Title: GOLGB1 (Golgin B1), Gallus gallus [A0A8V0XQ47]

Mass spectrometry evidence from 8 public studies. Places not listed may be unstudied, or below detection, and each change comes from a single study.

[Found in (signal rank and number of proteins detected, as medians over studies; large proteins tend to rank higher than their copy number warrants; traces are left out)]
bursa of Fabricius (Gallus gallus with Reticuloendotheliosis virus)	#240 of 5600 (1 study)
embryonic fibroblasts	#380 of 2300 (1 study)
chondrogenic micromass culture	#1900 of 5900 (1 study)
midbrain	#3000 of 5800 (1 study)
brain	#3200 of 6300 (1 study)
liver	#3100 of 5300 (1 study)

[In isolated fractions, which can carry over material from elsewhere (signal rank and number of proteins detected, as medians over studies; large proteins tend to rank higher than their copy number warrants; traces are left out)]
DT40 cells, chromatin	#1200 of 4200 (1 study)

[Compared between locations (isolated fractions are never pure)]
Gallus gallus embryo cells | migrasomes (collagen) vs cell body | 1.4x lower (n=3)
Gallus gallus embryo cells | migrasomes (trypsin) vs cell body | 1.6x lower (n=2)